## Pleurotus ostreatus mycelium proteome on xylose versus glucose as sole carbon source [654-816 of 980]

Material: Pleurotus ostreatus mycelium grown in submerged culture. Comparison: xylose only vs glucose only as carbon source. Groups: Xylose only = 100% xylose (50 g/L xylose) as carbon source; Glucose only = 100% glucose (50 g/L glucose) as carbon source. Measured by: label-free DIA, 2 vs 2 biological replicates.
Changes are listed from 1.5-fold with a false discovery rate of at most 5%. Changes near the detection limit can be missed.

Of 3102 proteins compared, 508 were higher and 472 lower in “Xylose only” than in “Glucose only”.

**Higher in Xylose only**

| gene name | protein | fold change | same direction in | q |
| --- | --- | --- | --- | --- |
| PLEOSDRAFT_1046786 | AB hydrolase-1 domain-containing protein | 1.8x | 2/2 | 0.02 |
| PLEOSDRAFT_1059525 | Heat shock protein Hsp88 | 1.8x | 2/2 | 0.002 |
| PLEOSDRAFT_1089950 | RNA helicase | 1.8x | 2/2 | 0.003 |
| PLEOSDRAFT_1089962 | MFS domain-containing protein | 1.8x | 2/2 | 0.002 |
| PLEOSDRAFT_1053527 | UBC core domain-containing protein | 1.8x | 2/2 | 0.006 |
| PLEOSDRAFT_1064474 | SET domain-containing protein | 1.8x | 2/2 | 0.002 |
| PLEOSDRAFT_1059065 | AMP-binding domain-containing protein | 1.8x | 2/2 | 0.001 |
| PLEOSDRAFT_1114413 | Carboxylic ester hydrolase | 1.8x | 2/2 | 0.003 |
| PLEOSDRAFT_1059225 | Fe2OG dioxygenase domain-containing protein | 1.8x | 2/2 | 0.002 |
| PLEOSDRAFT_1088955 | Coiled-coil domain-containing protein 58 | 1.8x | 2/2 | 0.005 |
| PLEOSDRAFT_164877 | Cupin type-1 domain-containing protein | 1.8x | 2/2 | 0.008 |
| PLEOSDRAFT_1073569 | Formyltetrahydrofolate synthetase | 1.8x | 2/2 | 0.002 |
| PLEOSDRAFT_1046975 | Complex1_LYR_dom domain-containing protein | 1.8x | 2/2 | 0.01 |
| PLEOSDRAFT_1113181 | Carn_acyltransf domain-containing protein | 1.8x | 2/2 | 0.003 |
| PLEOSDRAFT_1052949 | Histidine kinase | 1.7x | 2/2 | 0.03 |
| PLEOSDRAFT_1037674 | Glutamate--tRNA ligase | 1.7x | 2/2 | 0.002 |
| PLEOSDRAFT_20452 | Nudix hydrolase domain-containing protein | 1.7x | 2/2 | 0.03 |
| PLEOSDRAFT_1071767 | Alanine--glyoxylate transaminase | 1.7x | 2/2 | 0.002 |
| PLEOSDRAFT_1094871 | MFS domain-containing protein | 1.7x | 2/2 | 0.04 |
| PLEOSDRAFT_154709 | NAD(P)-binding protein | 1.7x | 2/2 | 0.01 |
| PLEOSDRAFT_20477 | Translation protein | 1.7x | 2/2 | 0.005 |
| PLEOSDRAFT_1038730 | AB hydrolase-1 domain-containing protein | 1.7x | 2/2 | 0.02 |
| PLEOSDRAFT_1060792 | PKS_ER domain-containing protein | 1.7x | 2/2 | 0.03 |
| PLEOSDRAFT_1089616 | Polysaccharide lyase family 14 protein | 1.7x | 2/2 | 0.006 |
| PLEOSDRAFT_48714 | Isocitrate dehydrogenase | 1.7x | 2/2 | 0.001 |
| PLEOSDRAFT_1065190 | Adenylyl-sulfate kinase | 1.7x | 2/2 | 0.002 |
| PLEOSDRAFT_1047848 | AB hydrolase-1 domain-containing protein | 1.7x | 2/2 | 0.004 |
| TSF1 | Elongation factor Ts, mitochondrial | 1.7x | 2/2 | 0.02 |
| PLEOSDRAFT_1098009 | Mitochondrial inner membrane protein OXA1L | 1.7x | 2/2 | 0.04 |
| PLEOSDRAFT_1089163 | Extracellular protein | 1.7x | 2/2 | 0.001 |
| PLEOSDRAFT_1067310 | 6PF2K domain-containing protein | 1.7x | 2/2 | 0.003 |
| CCP | Peroxidase | 1.7x | 2/2 | 0.002 |
| PLEOSDRAFT_1036579 | Dihydrolipoamide acetyltransferase component of pyruvate dehydrogenase complex | 1.7x | 2/2 | 0.002 |
| PLEOSDRAFT_1112538 | Lactoylglutathione lyase | 1.7x | 2/2 | 0.004 |
| PLEOSDRAFT_34588 | Aldo_ket_red domain-containing protein | 1.7x | 2/2 | 0.002 |
| PLEOSDRAFT_1033736 | Protein transport protein sec16 | 1.7x | 2/2 | 0.04 |
| PLEOSDRAFT_1110788 | Dynamin-type G domain-containing protein | 1.7x | 2/2 | 0.001 |
| PLEOSDRAFT_1050178 | 28S ribosomal protein S36, mitochondrial | 1.7x | 2/2 | 0.01 |
| PLEOSDRAFT_1063268 | PKS_ER domain-containing protein | 1.7x | 2/2 | 0.002 |
| PLEOSDRAFT_50782 | Glutaryl-CoA dehydrogenase | 1.7x | 2/2 | 0.002 |
| PLEOSDRAFT_1060638 | GDP-L-fucose synthase | 1.7x | 2/2 | 0.003 |
| PLEOSDRAFT_1112885 | Acetyl-CoA synthetase-like protein | 1.7x | 2/2 | 0.02 |
| PLEOSDRAFT_1090652 | Malate dehydrogenase | 1.7x | 2/2 | 0.02 |
| PLEOSDRAFT_1093313 | Delta-aminolevulinic acid dehydratase | 1.7x | 2/2 | 0.002 |
| PLEOSDRAFT_158524 | Glutathione hydrolase | 1.7x | 2/2 | 0.02 |
| PLEOSDRAFT_1063672 | Related to BFR1-Nuclear segregation protein | 1.7x | 2/2 | 0.002 |
| PLEOSDRAFT_1104714 | Gelsolin | 1.7x | 2/2 | 0.03 |
| PLEOSDRAFT_1091014 | NAD-binding protein | 1.7x | 2/2 | 0.003 |
| PLEOSDRAFT_1074654 | Branched-chain-amino-acid aminotransferase | 1.7x | 2/2 | 0.006 |
| PLEOSDRAFT_39892 | YCII domain-containing protein | 1.7x | 2/2 | 0.02 |
| PLEOSDRAFT_1078660 | Nicotinate phosphoribosyltransferase | 1.7x | 2/2 | 0.007 |
| PLEOSDRAFT_1104435 | Dihydroxy-acid dehydratase | 1.7x | 2/2 | 0.003 |
| PLEOSDRAFT_1096286 | Pyridox_oxase_2 domain-containing protein | 1.7x | 2/2 | 0.007 |
| PLEOSDRAFT_1061014 | Actin-related protein 2/3 complex subunit | 1.7x | 2/2 | 0.001 |
| PLEOSDRAFT_1097707 | W2 domain-containing protein | 1.7x | 2/2 | 0.002 |
| PLEOSDRAFT_1105781 | WD_REPEATS_REGION domain-containing protein | 1.7x | 2/2 | 0.001 |
| PLEOSDRAFT_1048814 | Phospho-2-dehydro-3-deoxyheptonate aldolase | 1.7x | 2/2 | 0.002 |
| PLEOSDRAFT_1093323 | Proteasome assembly chaperone 3 | 1.7x | 2/2 | 0.02 |
| PLEOSDRAFT_1054002 | Vesicular-fusion protein SEC17 | 1.7x | 2/2 | 0.005 |
| PLEOSDRAFT_1090303 | TPR_REGION domain-containing protein | 1.7x | 2/2 | 0.01 |
| PLEOSDRAFT_1088739 | Peptidyl-prolyl cis-trans isomerase | 1.7x | 2/2 | 0.004 |
| PLEOSDRAFT_1059326 | N-acetyltransferase domain-containing protein | 1.7x | 2/2 | 0.002 |
| PLEOSDRAFT_1041642 | CID domain-containing protein | 1.7x | 2/2 | 0.03 |
| PLEOSDRAFT_37195 | AMP-binding domain-containing protein | 1.7x | 2/2 | 0.001 |
| PLEOSDRAFT_1089888 | Peptidase A1 domain-containing protein | 1.7x | 2/2 | 0.02 |
| PLEOSDRAFT_175834 | PKS_ER domain-containing protein | 1.7x | 2/2 | 0.002 |
| PLEOSDRAFT_1101117 | DUF432 domain-containing protein | 1.7x | 2/2 | 0.002 |
| PLEOSDRAFT_1070265 | Eukaryotic translation initiation factor 4E class I | 1.7x | 2/2 | 0.002 |
| PLEOSDRAFT_1043258 | Pantoate--beta-alanine ligase | 1.7x | 2/2 | 0.02 |
| PLEOSDRAFT_1107467 | Homoaconitase, mitochondrial | 1.7x | 2/2 | 0.003 |
| PLEOSDRAFT_172640 | Coatomer subunit delta | 1.7x | 2/2 | 0.002 |
| PLEOSDRAFT_1077825 | Mitochondrial import inner membrane translocase subunit TIM44 | 1.7x | 2/2 | 0.002 |
| PLEOSDRAFT_1113794 | GPI anchored protein | 1.6x | 2/2 | 0.01 |
| PLEOSDRAFT_1064819 | Acetoacetate-CoA ligase | 1.6x | 2/2 | 0.002 |
| PLEOSDRAFT_1092096 | L51_S25_CI-B8 domain-containing protein | 1.6x | 2/2 | 0.006 |
| PLEOSDRAFT_1113763 | J domain-containing protein | 1.6x | 2/2 | 0.05 |
| PLEOSDRAFT_1093294 | Acetyl-CoA synthetase-like protein | 1.6x | 2/2 | 0.005 |
| PLEOSDRAFT_1109307 | Uncharacterized protein | 1.6x | 2/2 | 0.01 |
| PLEOSDRAFT_38169 | Vesicle-fusing ATPase | 1.6x | 2/2 | 0.003 |
| PLEOSDRAFT_166222 | Phosphoglycerate dehydrogenase | 1.6x | 2/2 | 0.005 |
| PLEOSDRAFT_1040521 | C2H2-type domain-containing protein | 1.6x | 2/2 | 0.02 |
| PLEOSDRAFT_1036789 | Abhydrolase_3 domain-containing protein | 1.6x | 2/2 | 0.007 |

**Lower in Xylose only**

| symbol | protein | fold change | same direction in | q |
| --- | --- | --- | --- | --- |
| PLEOSDRAFT_1077055 | Carbohydrate esterase family 9 protein | 1.7x | 2/2 | 0.003 |
| PLEOSDRAFT_172414 | Protein kinase domain-containing protein | 1.7x | 2/2 | 0.02 |
| PLEOSDRAFT_1110462 | t-SNARE coiled-coil homology domain-containing protein | 1.7x | 2/2 | 0.02 |
| PLEOSDRAFT_1090576 | SRP9-21 domain-containing protein | 1.7x | 2/2 | 0.009 |
| PLEOSDRAFT_1042954 | Dipeptidyl-peptidase V | 1.7x | 2/2 | 0.007 |
| PLEOSDRAFT_1111105 | Alpha-galactosidase | 1.7x | 2/2 | 0.005 |
| PLEOSDRAFT_1112828 | Secreted protein | 1.7x | 2/2 | 0.003 |
| PLEOSDRAFT_41292 | ThuA domain-containing protein | 1.7x | 2/2 | 0.02 |
| PLEOSDRAFT_1066019 | CNH domain-containing protein | 1.7x | 2/2 | 0.02 |
| PLEOSDRAFT_1063761 | 40S ribosomal protein S7 | 1.7x | 2/2 | 0.01 |
| PLEOSDRAFT_1025753 | PWI domain-containing protein | 1.7x | 2/2 | 0.04 |
| PLEOSDRAFT_1113129 | Ubiquitin-like domain-containing protein | 1.7x | 2/2 | 0.002 |
| PLEOSDRAFT_1075057 | Vacuolar protein sorting-associated protein 13 | 1.7x | 2/2 | 0.02 |
| PLEOSDRAFT_1016901 | XRN1_D1 domain-containing protein | 1.7x | 2/2 | 0.01 |
| PLEOSDRAFT_1037028 | NAD_binding_2 domain-containing protein | 1.7x | 2/2 | 0.001 |
| PLEOSDRAFT_1074628 | Xylosidase/arabinosidase | 1.7x | 2/2 | 0.02 |
| PLEOSDRAFT_1084879 | Beta-galactosidase | 1.7x | 2/2 | 0.01 |
| PLEOSDRAFT_1110201 | Proliferating cell nuclear antigen | 1.7x | 2/2 | 0.01 |
| PLEOSDRAFT_1049677 | Cytochrome P450 | 1.7x | 2/2 | 0.02 |
| PLEOSDRAFT_1093825 | VPS9 domain-containing protein | 1.7x | 2/2 | 0.02 |
| PLEOSDRAFT_1093504 | Vps8 domain-containing protein | 1.7x | 2/2 | 0.03 |
| PLEOSDRAFT_1036752 | Sterol 3-beta-glucosyltransferase | 1.7x | 2/2 | 0.007 |
| PLEOSDRAFT_1089864 | 60S acidic ribosomal protein P2 | 1.7x | 2/2 | 0.05 |
| PLEOSDRAFT_1092904 | Nucleoporin Nup120/160-domain-containing protein | 1.7x | 2/2 | 0.004 |
| PLEOSDRAFT_1077652 | Peptidase S53 domain-containing protein | 1.7x | 2/2 | 0.004 |
| PLEOSDRAFT_52778 | AAA family ATPase | 1.7x | 2/2 | 0.002 |
| PLEOSDRAFT_1066280 | Protein STE50 | 1.7x | 2/2 | 0.02 |
| PLEOSDRAFT_1114103 | DUF3402 domain-containing protein | 1.7x | 2/2 | 0.01 |
| OPT1 | OPT superfamily | 1.6x | 2/2 | 0.03 |
| PLEOSDRAFT_1060439 | Plus3 domain-containing protein | 1.6x | 2/2 | 0.02 |
| PLEOSDRAFT_1091186 | 1,3-beta-glucan synthase | 1.6x | 2/2 | 0.007 |
| PLEOSDRAFT_1064190 | Casein kinase II subunit beta | 1.6x | 2/2 | 0.005 |
| PLEOSDRAFT_1091179 | CBFD_NFYB_HMF domain-containing protein | 1.6x | 2/2 | 0.02 |
| PLEOSDRAFT_1088350 | CS domain-containing protein | 1.6x | 2/2 | 0.003 |
| PLEOSDRAFT_1111258 | 40S ribosomal protein S29 | 1.6x | 2/2 | 0.006 |
| PLEOSDRAFT_1111729 | Non-specific serine/threonine protein kinase | 1.6x | 2/2 | 0.003 |
| PLEOSDRAFT_1075551 | Ca2+-binding EF-hand superfamily protein | 1.6x | 2/2 | 0.004 |
| PLEOSDRAFT_20571 | Endothelin-converting enzyme 1 | 1.6x | 2/2 | 0.002 |
| PLEOSDRAFT_1093142 | Chitin synthase | 1.6x | 2/2 | 0.008 |
| COX5A | Cytochrome c oxidase subunit 6, mitochondrial | 1.6x | 2/2 | 0.009 |
| PLEOSDRAFT_171323 | Glycoside hydrolase family 95 protein | 1.6x | 2/2 | 0.01 |
| PLEOSDRAFT_1089538 | Phosphoenolpyruvate carboxykinase (ATP) | 1.6x | 2/2 | 0.002 |
| PLEOSDRAFT_1112337 | Ras-GAP domain-containing protein | 1.6x | 2/2 | 0.01 |
| PLEOSDRAFT_1044949 | tRNA (adenine(58)-N(1))-methyltransferase catalytic subunit TRM61 | 1.6x | 2/2 | 0.002 |
| PLEOSDRAFT_1060238 | DUF2470 domain-containing protein | 1.6x | 2/2 | 0.002 |
| PLEOSDRAFT_1069722 | Cerato-platanin | 1.6x | 2/2 | 0.01 |
| PLEOSDRAFT_1063590 | MIF4G like-domain-containing protein | 1.6x | 2/2 | 0.004 |
| PLEOSDRAFT_1055210 | Aspartyl aminopeptidase | 1.6x | 2/2 | 0.005 |
| PLEOSDRAFT_50363 | Pyrimidine 5-nucleotidase | 1.6x | 2/2 | 0.002 |
| PLEOSDRAFT_1091973 | HPt domain-containing protein | 1.6x | 2/2 | 0.03 |
| PLEOSDRAFT_1078540 | Beta-xylanase | 1.6x | 2/2 | 0.01 |
| PLEOSDRAFT_1068976 | Chromatin modification-related protein EAF3 | 1.6x | 2/2 | 0.008 |
| PLEOSDRAFT_1067532 | Actin-like ATPase domain-containing protein | 1.6x | 2/2 | 0.01 |
| PLEOSDRAFT_1092999 | RCC1-like domain-containing protein | 1.6x | 2/2 | 0.009 |
| PLEOSDRAFT_1074639 | Glycoside hydrolase family 15 protein | 1.6x | 2/2 | 0.004 |
| PLEOSDRAFT_159193 | Class E vacuolar protein-sorting machinery protein HSE1 | 1.6x | 2/2 | 0.01 |
| PLEOSDRAFT_33258 | Mitochondrial import inner membrane translocase subunit | 1.6x | 2/2 | 0.008 |
| PLEOSDRAFT_1025128 | Ribosomal_L23eN domain-containing protein | 1.6x | 2/2 | 0.003 |
| PLEOSDRAFT_1111282 | Ser-Thr histidine kinase | 1.6x | 2/2 | 0.02 |
| PLEOSDRAFT_1064266 | DNA-directed RNA polymerase subunit | 1.6x | 2/2 | 0.02 |
| PLEOSDRAFT_1091493 | E3 ubiquitin ligase complex SCF subunit | 1.6x | 2/2 | 0.006 |
| PLEOSDRAFT_1054560 | 60S ribosomal protein L21-A | 1.6x | 2/2 | 0.004 |
| PLEOSDRAFT_1075291 | Mannosyltransferase | 1.6x | 2/2 | 0.01 |
| PLEOSDRAFT_1048574 | Lon protease homolog | 1.6x | 2/2 | 0.006 |
| PLEOSDRAFT_1054214 | Fe2OG dioxygenase domain-containing protein | 1.6x | 2/2 | 0.04 |
| PLEOSDRAFT_1089793 | F-box domain-containing protein | 1.6x | 2/2 | 0.009 |
| PLEOSDRAFT_1094156 | JAB_MPN domain-containing protein | 1.6x | 2/2 | 0.002 |
| PLEOSDRAFT_1096328 | C2H2-type domain-containing protein | 1.6x | 2/2 | 0.01 |
| PLEOSDRAFT_1088906 | Ribosomal protein S8 | 1.6x | 2/2 | 0.002 |
| PLEOSDRAFT_24735 | SURF1-like protein | 1.6x | 2/2 | 0.02 |
| PLEOSDRAFT_25134 | P-loop containing nucleoside triphosphate hydrolase protein | 1.6x | 2/2 | 0.04 |
| PLEOSDRAFT_1098831 | Aryl-alcohol oxidase | 1.6x | 2/2 | 0.05 |
| PLEOSDRAFT_1054511 | NodB homology domain-containing protein | 1.6x | 2/2 | 0.009 |
| PLEOSDRAFT_1034051 | Brix domain-containing protein | 1.6x | 2/2 | 0.02 |
| PLEOSDRAFT_1111305 | Prenylcys_lyase domain-containing protein | 1.6x | 2/2 | 0.006 |
| PLEOSDRAFT_39521 | PHB domain-containing protein | 1.6x | 2/2 | 0.002 |
| PLEOSDRAFT_1034442 | Cytochrome P450 | 1.6x | 2/2 | 0.01 |
| PLEOSDRAFT_1096637 | Aldedh domain-containing protein | 1.6x | 2/2 | 0.03 |
| PLEOSDRAFT_1111355 | ARM repeat-containing protein | 1.6x | 2/2 | 0.03 |
| PLEOSDRAFT_39974 | Cysteine proteinase 1, mitochondrial | 1.6x | 2/2 | 0.004 |
| PLEOSDRAFT_1098358 | F-box domain-containing protein | 1.6x | 2/2 | 0.02 |